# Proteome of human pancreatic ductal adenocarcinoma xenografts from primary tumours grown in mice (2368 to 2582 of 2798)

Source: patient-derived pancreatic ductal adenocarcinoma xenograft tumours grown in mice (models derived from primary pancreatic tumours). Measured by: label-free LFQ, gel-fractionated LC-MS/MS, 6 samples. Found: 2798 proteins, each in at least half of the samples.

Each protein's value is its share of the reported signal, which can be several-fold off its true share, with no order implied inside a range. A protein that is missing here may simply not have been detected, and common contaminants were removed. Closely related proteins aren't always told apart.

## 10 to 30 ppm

| symbol | accession | matched species |
| --- | --- | --- |
| ADAM9 | Q13443 | Homo sapiens |
| Adh1 | P00329 | Mus musculus |
| AFDN | P55196 | Homo sapiens |
| Aldh1a2 | Q62148 | Mus musculus |
| ALDH1A3 | P47895 | Homo sapiens |
| Anxa8 | O35640 | Mus musculus |
| ARFGEF2 | Q9Y6D5 | Homo sapiens |
| ARHGEF16 | Q5VV41 | Homo sapiens |
| Arhgef7 | Q9ES28 | Mus musculus |
| ARPIN | Q7Z6K5 | Homo sapiens |
| ASRGL1 | Q7L266 | Homo sapiens |
| ATG7 | O95352 | Homo sapiens |
| ATP1B3 | P54709 | Homo sapiens |
| BAD | Q92934 | Homo sapiens |
| BCKDHB | P21953 | Homo sapiens |
| Blmh | Q8R016 | Mus musculus |
| C7 | D3YXF5 | Mus musculus |
| CASP1 | P29466 | Homo sapiens |
| Ccdc22 | Q9JIG7 | Mus musculus |
| CDK11B/CDK11A | P21127 | Homo sapiens |
| CEMIP2 | Q9UHN6 | Homo sapiens |
| Cfd | P03953 | Mus musculus |
| Colgalt1 | Q8K297 | Mus musculus |
| CRAT | P43155 | Homo sapiens |
| Cryl1 | Q99KP3 | Mus musculus |
| CTPS2 | Q9NRF8 | Homo sapiens |
| Dlst | Q9D2G2 | Mus musculus |
| Dnajc13 | G3X922 | Mus musculus |
| DOCK7 | Q96N67 | Homo sapiens |
| Ebp | P70245 | Mus musculus |
| Eif3a | P23116 | Mus musculus |
| EMC8 | O43402 | Homo sapiens |
| Erap1 | Q9EQH2 | Mus musculus |
| F3 | P13726 | Homo sapiens |
| FAH | P16930 | Homo sapiens |
| Fam129a | E9PYV4 | Mus musculus |
| Farsa | Q8C0C7 | Mus musculus |
| Fech | P22315 | Mus musculus |
| FERMT1 | Q9BQL6 | Homo sapiens |
| Gnpda2 | Q9CRC9 | Mus musculus |
| GORASP2 | Q9H8Y8 | Homo sapiens |
| Gpx8 | Q9D7B7 | Mus musculus |
| GRIPAP1 | Q4V328 | Homo sapiens |
| GRN | P28799 | Homo sapiens |
| H2-Ab1 | P01921 | Mus musculus |
| H6PD | O95479 | Homo sapiens |
| Hddc3 | Q9D114 | Mus musculus |
| HTT | P42858 | Homo sapiens |
| Idh3b | Q91VA7 | Mus musculus |
| IFIT1 | P09914 | Homo sapiens |
| INPP1 | P49441 | Homo sapiens |
| Itgav | P43406 | Mus musculus |
| Lbp | Q61805 | Mus musculus |
| Lipa | Q9Z0M5 | Mus musculus |
| LPCAT2 | Q7L5N7 | Homo sapiens |
| Lrrc25 | Q8K1T1 | Mus musculus |
| Macf1 | Q9QXZ0 | Mus musculus |
| Map2k4 | P47809 | Mus musculus |
| MARK2 | Q7KZI7 | Homo sapiens |
| Mbl2 | P41317 | Mus musculus |
| MVK | Q03426 | Homo sapiens |
| Myh2 | G3UW82 | Mus musculus |
| NAE1 | Q13564 | Homo sapiens |
| Nap1l4 | Q78ZA7 | Mus musculus |
| Nars1 | Q8BP47 | Mus musculus |
| Ncf2 | O70145 | Mus musculus |
| NDRG3 | Q9UGV2 | Homo sapiens |
| NRBP1 | Q9UHY1 | Homo sapiens |
| OGFR | Q9NZT2 | Homo sapiens |
| Osbpl8 | B9EJ86 | Mus musculus |
| OXCT1 | P55809 | Homo sapiens |
| Pfkl | P12382 | Mus musculus |
| Pgm3 | Q9CYR6 | Mus musculus |
| Pgrmc2 | Q80UU9 | Mus musculus |
| Por | P37040 | Mus musculus |
| Psmd8 | Q9CX56 | Mus musculus |
| PTPN12 | Q05209 | Homo sapiens |
| PUDP | Q08623 | Homo sapiens |
| QNG1 | Q5T6V5 | Homo sapiens |
| Rftn1 | Q6A0D4 | Mus musculus |
| RNF114 | Q9Y508 | Homo sapiens |
| SDC1 | P18827 | Homo sapiens |
| SLC30A7 | Q8NEW0 | Homo sapiens |
| Sorbs3 | Q9R1Z8 | Mus musculus |
| SPTLC2 | O15270 | Homo sapiens |
| SRRM1 | Q8IYB3 | Homo sapiens |
| Ssbp1 | Q9CYR0 | Mus musculus |
| STING1 | Q86WV6 | Homo sapiens |
| Stom | P54116 | Mus musculus |
| SVIL | O95425 | Homo sapiens |
| TAF15 | Q92804 | Homo sapiens |
| TIMM29 | Q9BSF4 | Homo sapiens |
| TP53BP1 | Q12888 | Homo sapiens |
| Tpr | F6ZDS4 | Mus musculus |
| Tprg1l | Q9DBS2 | Mus musculus |
| TRNT1 | Q96Q11 | Homo sapiens |
| TXNDC9 | O14530 | Homo sapiens |
| Txnrd1 | Q9JMH6 | Mus musculus |
| Vars1 | Q9Z1Q9 | Mus musculus |
| YAP1 | P46937 | Homo sapiens |
| ZC3H11A | O75152 | Homo sapiens |
| ZMPSTE24 | O75844 | Homo sapiens |

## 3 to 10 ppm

| gene | accession | organism |
| --- | --- | --- |
| AARSD1 | Q9BTE6 | Homo sapiens |
| Abhd14b | Q8VCR7 | Mus musculus |
| Acadsb | Q9DBL1 | Mus musculus |
| Acsf2 | Q8VCW8 | Mus musculus |
| Aimp1 | P31230 | Mus musculus |
| Akr1b10 | G5E895 | Mus musculus |
| AP2A2 | O94973 | Homo sapiens |
| APOL2 | Q9BQE5 | Homo sapiens |
| Bax | Q07813 | Mus musculus |
| Cast | P51125 | Mus musculus |
| Cct8 | P42932 | Mus musculus |
| Cdc37 | Q61081 | Mus musculus |
| CLPTM1 | O96005 | Homo sapiens |
| Commd3 | Q63829 | Mus musculus |
| COMMD6 | Q7Z4G1 | Homo sapiens |
| Copa | Q8CIE6 | Mus musculus |
| Ctnnd1 | E9Q903 | Mus musculus |
| DBT | P11182 | Homo sapiens |
| Dctn1 | O08788 | Mus musculus |
| Dcxr | Q91X52 | Mus musculus |
| DDOST | P39656 | Homo sapiens |
| Dhx9 | O70133 | Mus musculus |
| DOCK6 | Q96HP0 | Homo sapiens |
| Dpm1 | O70152 | Mus musculus |
| Ech1 | O35459 | Mus musculus |
| EIF2B3 | Q9NR50 | Homo sapiens |
| EIF2B5 | Q13144 | Homo sapiens |
| Eif2s1 | Q6ZWX6 | Mus musculus |
| Endod1 | Q8C522 | Mus musculus |
| EXOSC10 | Q01780 | Homo sapiens |
| FAM120A | Q6A0A9 | Mus musculus |
| FAM3D | Q96BQ1 | Homo sapiens |
| FAM98A | Q8NCA5 | Homo sapiens |
| FKBP15 | Q5T1M5 | Homo sapiens |
| FUT3/FUT5 | P21217 | Homo sapiens |
| GAK | O14976 | Homo sapiens |
| GFER | P55789 | Homo sapiens |
| GNE | Q9Y223 | Homo sapiens |
| GOLGA4 | Q13439 | Homo sapiens |
| HDDC2 | Q7Z4H3 | Homo sapiens |
| Hk1 | P17710 | Mus musculus |
| HMGA2 | P52926 | Homo sapiens |
| Hook3 | Q8BUK6 | Mus musculus |
| Hsd17b8 | P50171 | Mus musculus |
| HSPA14 | Q0VDF9 | Homo sapiens |
| Ifi204 | D3Z2E7 | Mus musculus |
| Itpa | Q9D892 | Mus musculus |
| KPNA2 | P52292 | Homo sapiens |
| Lamb2 | Q61292 | Mus musculus |
| Lpcat2 | Q8BYI6 | Mus musculus |
| Map4k4 | P97820 | Mus musculus |
| MFAP1 | P55081 | Homo sapiens |
| MON2 | Q7Z3U7 | Homo sapiens |
| MROH1 | Q8NDA8 | Homo sapiens |
| MRPL32 | Q9BYC8 | Homo sapiens |
| MRPL57 | Q9BQC6 | Homo sapiens |
| MRPS31 | Q92665 | Homo sapiens |
| MTHFD1L | Q6UB35 | Homo sapiens |
| MYO7B | Q6PIF6 | Homo sapiens |
| Naxd | Q9CZ42 | Mus musculus |
| Nckap1l | Q8K1X4 | Mus musculus |
| Ndrg1 | Q62433 | Mus musculus |
| Ndufa11 | Q9D8B4 | Mus musculus |
| Ndufb10 | Q9DCS9 | Mus musculus |
| NFKB2 | Q00653 | Homo sapiens |
| NKIRAS2 | Q9NYR9 | Homo sapiens |
| NPC1 | O15118 | Homo sapiens |
| Nrdc | Q8BHG1 | Mus musculus |
| Numa1 | E9Q7G0 | Mus musculus |
| NUP160 | Q12769 | Homo sapiens |
| NUP188 | Q5SRE5 | Homo sapiens |
| Pafah1b3 | Q61205 | Mus musculus |
| PAPSS2 | O95340 | Homo sapiens |
| Pcmt1 | P23506 | Mus musculus |
| PI4KA/PI4KAP2/PI4KAP1 | P42356 | Homo sapiens |
| PLEKHA1 | Q9HB21 | Homo sapiens |
| Pls3 | Q99K51 | Mus musculus |
| Poglut3 | G5E897 | Mus musculus |
| Prkacb | P68181 | Mus musculus |
| PRPF4 | O43172 | Homo sapiens |
| Prrc1 | Q3UPH1 | Mus musculus |
| Psmd12 | Q9D8W5 | Mus musculus |
| Psmd6 | Q99JI4 | Mus musculus |
| Pygb | Q8CI94 | Mus musculus |
| RFC3 | P40938 | Homo sapiens |
| ROCK1 | Q13464 | Homo sapiens |
| RP2 | O75695 | Homo sapiens |
| RRM1 | P23921 | Homo sapiens |
| Sdhc | Q9CZB0 | Mus musculus |
| Serpine2 | Q07235 | Mus musculus |
| Sfpq | Q8VIJ6 | Mus musculus |
| Slc44a2 | Q8BY89 | Mus musculus |
| Slc4a1 | P04919 | Mus musculus |
| SLC67A1 | Q96BI1 | Homo sapiens |
| SPIN1 | Q9Y657 | Homo sapiens |
| SSU72 | Q9NP77 | Homo sapiens |
| STK10 | O94804 | Homo sapiens |
| TAOK3 | Q9H2K8 | Homo sapiens |
| TBCD | Q9BTW9 | Homo sapiens |
| TEP1 | Q99973 | Homo sapiens |
| Tfrc | Q62351 | Mus musculus |
| Tgfb1i1 | Q62219 | Mus musculus |
| TIMM44 | O43615 | Homo sapiens |
| TIMMDC1 | Q9NPL8 | Homo sapiens |
| TMEM126A | Q9H061 | Homo sapiens |
| Tnks1bp1 | P58871 | Mus musculus |
| Tpp2 | Q64514 | Mus musculus |
| TRIM47 | Q96LD4 | Homo sapiens |
| TRIOBP | Q9H2D6 | Homo sapiens |
| Twf1 | Q91YR1 | Mus musculus |
| Vps45 | P97390 | Mus musculus |
| Xpnpep1 | Q6P1B1 | Mus musculus |
| YIPF4 | Q9BSR8 | Homo sapiens |